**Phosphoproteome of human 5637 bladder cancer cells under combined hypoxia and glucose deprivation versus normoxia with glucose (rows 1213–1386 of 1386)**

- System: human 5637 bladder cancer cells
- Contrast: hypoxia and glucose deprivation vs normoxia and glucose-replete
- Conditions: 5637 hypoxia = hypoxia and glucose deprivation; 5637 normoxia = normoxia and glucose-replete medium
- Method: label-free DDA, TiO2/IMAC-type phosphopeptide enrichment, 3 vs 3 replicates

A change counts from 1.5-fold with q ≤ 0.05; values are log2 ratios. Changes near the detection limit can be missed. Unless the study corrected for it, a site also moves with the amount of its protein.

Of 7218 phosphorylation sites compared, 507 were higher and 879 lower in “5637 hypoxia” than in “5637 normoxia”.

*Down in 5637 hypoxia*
- NPM1 S139 Nucleophosmin [P06748] [-1.0, q=0.03]
- CLASP1 S646 CLIP-associating protein 1 [Q7Z460] [-1.0, q=0.02]
- PUM1 T112 Pumilio homolog 1 [Q14671] [-1.0, q=0.01]
- ERCC6L S1188 DNA excision repair protein ERCC-6-like [Q2NKX8] [-1.0, q=0.04]
- NPAT S207 Protein NPAT [Q14207] [-1.0, q=0.03]
- TLE4 S208 Transducin-like enhancer protein 4 [Q04727] [-1.0, q=0.02]
- MICAL3 S1371 [F-actin]-monooxygenase MICAL3 [Q7RTP6] [-1.0, q=0.02]
- UBE2E3 S8 Ubiquitin-conjugating enzyme E2 E3 [Q969T4] [-1.0, q=0.01]
- SCNM1 S183 Sodium channel modifier 1 [Q9BWG6] [-1.0, q=0.03]
- PLEC S1435 Plectin [Q15149] [-1.0, q=0.03]
- SCAF1 S548 Splicing factor, arginine/serine-rich 19 [Q9H7N4] [-0.9, q=0.05]
- CRYBG3 S395 Very large A-kinase anchor protein [Q68DQ2] [-0.9, q=0.03]
- CRYBG3 S457 Very large A-kinase anchor protein [Q68DQ2] [-0.9, q=0.02]
- MATR3 S606 Matrin-3 [P43243] [-0.9, q=0.03]
- RPTOR S859 Regulatory-associated protein of mTOR [Q8N122] [-0.9, q=0.02]
- ANKHD1 S1679 Ankyrin repeat and KH domain-containing protein 1 [Q8IWZ3] [-0.9, q=0.02]
- MIEF1 S55 Mitochondrial dynamics protein MIEF1 [Q9NQG6] [-0.9, q=0.03]
- FNBP1L S505 Formin-binding protein 1-like [Q5T0N5] [-0.9, q=0.04]
- LIG1 S76 DNA ligase 1 [P18858] [-0.9, q=0.01]
- RBMX/RBMXL1 S208 RNA-binding motif protein, X chromosome [P38159] [-0.9, q=0.007]
- NAB1 S183 NGFI-A-binding protein 1 [Q13506] [-0.9, q=0.01]
- TRAFD1 S415 TRAF-type zinc finger domain-containing protein 1 [O14545] [-0.9, q=0.008]
- PKP3 S238 Plakophilin-3 [Q9Y446] [-0.9, q=0.01]
- EIF4G1 T205 Eukaryotic translation initiation factor 4 gamma 1 [Q04637] [-0.9, q=0.03]
- KLF3 S92 Krueppel-like factor 3 [P57682] [-0.9, q=0.03]
- RFC1 S156 Replication factor C subunit 1 [P35251] [-0.9, q=0.03]
- CNOT3 S299 CCR4-NOT transcription complex subunit 3 [O75175] [-0.9, q=0.01]
- STRN3 S229 Striatin-3 [Q13033] [-0.9, q=0.01]
- ZNF217 S407 Zinc finger protein 217 [O75362] [-0.9, q=0.04]
- CCDC86 S47 Coiled-coil domain-containing protein 86 [Q9H6F5] [-0.9, q=0.03]
- NHERF2 S303 Na(+)/H(+) exchange regulatory cofactor NHE-RF2 [Q15599] [-0.9, q=0.03]
- ZBTB7A S549 Zinc finger and BTB domain-containing protein 7A [O95365] [-0.9, q=0.01]
- ZNF106 S1279 Zinc finger protein 106 [Q9H2Y7] [-0.9, q=0.02]
- OBI1 S719 ORC ubiquitin ligase 1 [Q5W0B1] [-0.9, q=0.04]
- TK1 S13 Thymidine kinase, cytosolic [P04183] [-0.9, q=0.01]
- NFIC S323 Nuclear factor 1 C-type [P08651] [-0.9, q=0.05]
- LIG3 S210 DNA ligase 3 [P49916] [-0.9, q=0.01]
- DPM1 S9 Dolichol-phosphate mannosyltransferase subunit 1 [O60762] [-0.9, q=0.008]
- CEP170/CEP170P1 S1522 Centrosomal protein of 170 kDa [Q5SW79] [-0.9, q=0.03]
- SCAF11 S963 Protein SCAF11 [Q99590] [-0.9, q=0.03]
- CAMSAP2 S599 Calmodulin-regulated spectrin-associated protein 2 [Q08AD1] [-0.9, q=0.04]
- RANBP2 S955 E3 SUMO-protein ligase RanBP2 [P49792] [-0.9, q=0.02]
- HTATSF1 T633 17S U2 SnRNP complex component HTATSF1 [O43719] [-0.9, q=0.01]
- DLG5 T946 Disks large homolog 5 [Q8TDM6] [-0.9, q=0.04]
- PXN S137 Paxillin [P49023] [-0.9, q=0.03]
- CDC42EP4 S64 Cdc42 effector protein 4 [Q9H3Q1] [-0.9, q=0.03]
- EPB41L1 T78 Band 4.1-like protein 1 [Q9H4G0] [-0.9, q=0.02]
- TJP1 S912 Tight junction protein 1 [Q07157] [-0.9, q=0.02]
- ANKRD17 S2067 Ankyrin repeat domain-containing protein 17 [O75179] [-0.9, q=0.03]
- ARHGEF16 S191 Rho guanine nucleotide exchange factor 16 [Q5VV41] [-0.9, q=0.02]
- TRPT1 S240 tRNA 2'-phosphotransferase 1 [Q86TN4] [-0.9, q=0.01]
- TJP2 T455 Tight junction protein 2 [Q9UDY2] [-0.9, q=0.05]
- UBAP2L S467 Ubiquitin-associated protein 2-like [Q14157] [-0.9, q=0.01]
- SEC61B S17 Protein transport protein Sec61 subunit beta [P60468] [-0.9, q=0.02]
- EPS8L2 S570 Epidermal growth factor receptor kinase substrate 8-like protein 2 [Q9H6S3] [-0.9, q=0.01]
- TOPORS S585 E3 ubiquitin-protein ligase Topors [Q9NS56] [-0.9, q=0.03]
- TJP2 S441 Tight junction protein 2 [Q9UDY2] [-0.9, q=0.03]
- ARHGAP29 S1029 Rho GTPase-activating protein 29 [Q52LW3] [-0.9, q=0.03]
- ZYX S267 Zyxin [Q15942] [-0.9, q=0.02]
- GIT1 S571 ARF GTPase-activating protein GIT1 [Q9Y2X7] [-0.9, q=0.03]
- PTPN14 S594 Tyrosine-protein phosphatase non-receptor type 14 [Q15678] [-0.9, q=0.02]
- TCEAL4 S102 Transcription elongation factor A protein-like 4 [Q96EI5] [-0.9, q=0.05]
- NHSL3 S342 NHS-like protein 3 [Q9P206] [-0.9, q=0.04]
- DENR S73 Density-regulated protein [O43583] [-0.9, q=0.01]
- DENND4C S1278 DENN domain-containing protein 4C [Q5VZ89] [-0.9, q=0.01]
- ATRX S34 Transcriptional regulator ATRX [P46100] [-0.9, q=0.02]
- PXN S85 Paxillin [P49023] [-0.9, q=0.02]
- MAP3K20 S633 Mitogen-activated protein kinase kinase kinase 20 [Q9NYL2] [-0.9, q=0.03]
- RAD18 S471 E3 ubiquitin-protein ligase RAD18 [Q9NS91] [-0.9, q=0.02]
- CHAMP1 S416 Chromosome alignment-maintaining phosphoprotein 1 [Q96JM3] [-0.9, q=0.04]
- CUSTOS S179 Protein CUSTOS [Q96C57] [-0.9, q=0.02]
- ESCO2 S244 N-acetyltransferase ESCO2 [Q56NI9] [-0.8, q=0.03]
- MAP2 S1653 Microtubule-associated protein 2 [P11137] [-0.8, q=0.04]
- ZNF608 S627 Zinc finger protein 608 [Q9ULD9] [-0.8, q=0.03]
- CDK13 S525 Cyclin-dependent kinase 13 [Q14004] [-0.8, q=0.05]
- CHAMP1 S459 Chromosome alignment-maintaining phosphoprotein 1 [Q96JM3] [-0.8, q=0.01]
- MYBBP1A S11 Myb-binding protein 1A [Q9BQG0] [-0.8, q=0.02]
- LATS1 S613 Serine/threonine-protein kinase LATS1 [O95835] [-0.8, q=0.02]
- PYGO2 T302 Pygopus homolog 2 [Q9BRQ0] [-0.8, q=0.01]
- MLLT1 S292 Protein ENL [Q03111] [-0.8, q=0.03]
- SETDB1 S1066 Histone-lysine N-methyltransferase SETDB1 [Q15047] [-0.8, q=0.02]
- ATAD2 S327 ATPase family AAA domain-containing protein 2 [Q6PL18] [-0.8, q=0.03]
- RBL1 T369 Retinoblastoma-like protein 1 [P28749] [-0.8, q=0.05]
- PDLIM4 S112 PDZ and LIM domain protein 4 [P50479] [-0.8, q=0.02]
- TBC1D10B S687 TBC1 domain family member 10B [Q4KMP7] [-0.8, q=0.01]
- WDR75 S796 WD repeat-containing protein 75 [Q8IWA0] [-0.8, q=0.02]
- LRRFIP1 S714 Leucine-rich repeat flightless-interacting protein 1 [Q32MZ4] [-0.8, q=0.01]
- INO80B S63 INO80 complex subunit B [Q9C086] [-0.8, q=0.02]
- CEP170 S356 Centrosomal protein of 170 kDa [Q5SW79] [-0.8, q=0.02]
- RBBP8 S327 DNA endonuclease RBBP8 [Q99708] [-0.8, q=0.04]
- TFDP1 S23 Transcription factor Dp-1 [Q14186] [-0.8, q=0.03]
- SPEN S1918 Msx2-interacting protein [Q96T58] [-0.8, q=0.03]
- BDP1 S2227 Transcription factor TFIIIB component B'' homolog [A6H8Y1] [-0.8, q=0.02]
- SHC1 S139 SHC-transforming protein 1 [P29353] [-0.8, q=0.05]
- ZNF280C S80 Zinc finger protein 280C [Q8ND82] [-0.8, q=0.05]
- CHAMP1 S507 Chromosome alignment-maintaining phosphoprotein 1 [Q96JM3] [-0.8, q=0.04]
- RAI14 S419 Ankycorbin [Q9P0K7] [-0.8, q=0.03]
- SLCO4A1 S40 Solute carrier organic anion transporter family member 4A1 [Q96BD0] [-0.8, q=0.05]
- ATF7IP S673 Activating transcription factor 7-interacting protein 1 [Q6VMQ6] [-0.8, q=0.02]
- CDCA8 S219 Borealin [Q53HL2] [-0.8, q=0.04]
- XRCC1 S226 DNA repair protein XRCC1 [P18887] [-0.8, q=0.04]
- PAIP1 S77 Polyadenylate-binding protein-interacting protein 1 [Q9H074] [-0.8, q=0.04]
- VGLL4 S52 Transcription cofactor vestigial-like protein 4 [Q14135] [-0.8, q=0.04]
- TNRC18 T2146 Trinucleotide repeat-containing gene 18 protein [O15417] [-0.8, q=0.04]
- ARFGAP2 S146 ADP-ribosylation factor GTPase-activating protein 2 [Q8N6H7] [-0.8, q=0.01]
- CNNM3 S700 Metal transporter CNNM3 [Q8NE01] [-0.8, q=0.02]
- NHSL3 S545 NHS-like protein 3 [Q9P206] [-0.8, q=0.03]
- PKP2 S294 Plakophilin-2 [Q99959] [-0.8, q=0.02]
- ZNF462 S1166 Zinc finger protein 462 [Q96JM2] [-0.8, q=0.04]
- TP53BP1 S1678 TP53-binding protein 1 [Q12888] [-0.8, q=0.03]
- ALG3 S13 Dol-P-Man:Man(5)GlcNAc(2)-PP-Dol alpha-1,3-mannosyltransferase [Q92685] [-0.8, q=0.04]
- THRAP3 S253 Thyroid hormone receptor-associated protein 3 [Q9Y2W1] [-0.8, q=0.02]
- WDCP S468 WD repeat and coiled-coil-containing protein [Q9H6R7] [-0.8, q=0.03]
- SPEN S2101 Msx2-interacting protein [Q96T58] [-0.8, q=0.04]
- NCOR2 S1971 Nuclear receptor corepressor 2 [Q9Y618] [-0.8, q=0.04]
- ITGB4 S1498 Integrin beta-4 [P16144] [-0.8, q=0.02]
- CEP170 S359 Centrosomal protein of 170 kDa [Q5SW79] [-0.8, q=0.02]
- MICALL1 S295 MICAL-like protein 1 [Q8N3F8] [-0.8, q=0.03]
- USP20 S373 Ubiquitin carboxyl-terminal hydrolase 20 [Q9Y2K6] [-0.8, q=0.03]
- BAG3 S289 BAG family molecular chaperone regulator 3 [O95817] [-0.8, q=0.03]
- TP53BP2 S698 Apoptosis-stimulating of p53 protein 2 [Q13625] [-0.8, q=0.01]
- PLEKHA7 S612 Pleckstrin homology domain-containing family A member 7 [Q6IQ23] [-0.8, q=0.04]
- XRCC1 S266 DNA repair protein XRCC1 [P18887] [-0.8, q=0.04]
- FAM83H S870 Protein FAM83H [Q6ZRV2] [-0.8, q=0.04]
- CUL4B T85 Cullin-4B [Q13620] [-0.7, q=0.04]
- SURF6 S138 Surfeit locus protein 6 [O75683] [-0.7, q=0.03]
- HEXIM2 S76 Protein HEXIM2 [Q96MH2] [-0.7, q=0.04]
- KAT7 S57 Histone acetyltransferase KAT7 [O95251] [-0.7, q=0.03]
- PAK6 S246 Serine/threonine-protein kinase PAK 6 [Q9NQU5] [-0.7, q=0.04]
- ST13P4/ST13 S75 Putative protein FAM10A4 [Q8IZP2] [-0.7, q=0.02]
- ZZZ3 S113 ZZ-type zinc finger-containing protein 3 [Q8IYH5] [-0.7, q=0.04]
- HABP4 S108 Intracellular hyaluronan-binding protein 4 [Q5JVS0] [-0.7, q=0.02]
- PRRC2A S808 Protein PRRC2A [P48634] [-0.7, q=0.04]
- TOP2A S1393 DNA topoisomerase 2-alpha [P11388] [-0.7, q=0.04]
- FAM83H S892 Protein FAM83H [Q6ZRV2] [-0.7, q=0.01]
- TMEM51 S115 Transmembrane protein 51 [Q9NW97] [-0.7, q=0.04]
- SCEL S475 Sciellin [O95171] [-0.7, q=0.03]
- RBM15 S128 RNA-binding protein 15 [Q96T37] [-0.7, q=0.05]
- OTUD4 S1006 OTU domain-containing protein 4 [Q01804] [-0.7, q=0.04]
- CEP170/CEP170P1 S1529 Centrosomal protein of 170 kDa [Q5SW79] [-0.7, q=0.04]
- RPS2 S281 Small ribosomal subunit protein uS5 [P15880] [-0.7, q=0.03]
- LRWD1 S259 Leucine-rich repeat and WD repeat-containing protein 1 [Q9UFC0] [-0.7, q=0.05]
- ZNF462 S688 Zinc finger protein 462 [Q96JM2] [-0.7, q=0.04]
- CANX S583 Calnexin [P27824] [-0.7, q=0.01]
- ITPR3 S934 Inositol 1,4,5-trisphosphate-gated calcium channel ITPR3 [Q14573] [-0.7, q=0.03]
- PDLIM5 S360 PDZ and LIM domain protein 5 [Q96HC4] [-0.7, q=0.03]
- CHD1 S1677 Chromodomain-helicase-DNA-binding protein 1 [O14646] [-0.7, q=0.04]
- PRRC2C T1244 Protein PRRC2C [Q9Y520] [-0.7, q=0.03]
- TGFB1I1 S137 Transforming growth factor beta-1-induced transcript 1 protein [O43294] [-0.7, q=0.04]
- TCOF1 S1111 Treacle protein [Q13428] [-0.7, q=0.02]
- LMNA S390 Prelamin-A/C [P02545] [-0.7, q=0.01]
- NHSL3 S929 NHS-like protein 3 [Q9P206] [-0.7, q=0.05]
- REPS1 S272 RalBP1-associated Eps domain-containing protein 1 [Q96D71] [-0.7, q=0.04]
- HMG20A S105 High mobility group protein 20A [Q9NP66] [-0.7, q=0.04]
- VGLL4 S274 Transcription cofactor vestigial-like protein 4 [Q14135] [-0.7, q=0.02]
- SCRIB S1448 Protein scribble homolog [Q14160] [-0.7, q=0.05]
- NOP2 S732 28S rRNA (cytosine(4447)-C(5))-methyltransferase [P46087] [-0.7, q=0.04]
- PDS5B T1370 Sister chromatid cohesion protein PDS5 homolog B [Q9NTI5] [-0.6, q=0.05]
- SF3B2 S307 Splicing factor 3B subunit 2 [Q13435] [-0.6, q=0.02]
- FAM83H S936 Protein FAM83H [Q6ZRV2] [-0.6, q=0.04]
- KAT7 T88 Histone acetyltransferase KAT7 [O95251] [-0.6, q=0.04]
- PDCL S296 Phosducin-like protein [Q13371] [-0.6, q=0.04]
- DNM1L S616 Dynamin-1-like protein [O00429] [-0.6, q=0.03]
- NOL8 S1099 Nucleolar protein 8 [Q76FK4] [-0.6, q=0.05]
- UBAP2L S609 Ubiquitin-associated protein 2-like [Q14157] [-0.6, q=0.04]
- NHERF1 S280 Na(+)/H(+) exchange regulatory cofactor NHE-RF1 [O14745] [-0.6, q=0.04]
- ANXA2/ANXA2P2 Y24 Annexin A2 [P07355] [-0.6, q=0.03]
- U2SURP S67 U2 snRNP-associated SURP motif-containing protein [O15042] [-0.6, q=0.03]
- OCIAD1 S123 OCIA domain-containing protein 1 [Q9NX40] [-0.6, q=0.04]
- PPP4R2 S226 Serine/threonine-protein phosphatase 4 regulatory subunit 2 [Q9NY27] [-0.6, q=0.03]
- ABLIM1 S431 Actin-binding LIM protein 1 [O14639] [-0.6, q=0.05]
- DBN1 S142 Drebrin [Q16643] [-0.6, q=0.03]
- FAM83H S914 Protein FAM83H [Q6ZRV2] [-0.6, q=0.03]
- CHAMP1 S427 Chromosome alignment-maintaining phosphoprotein 1 [Q96JM3] [-0.6, q=0.04]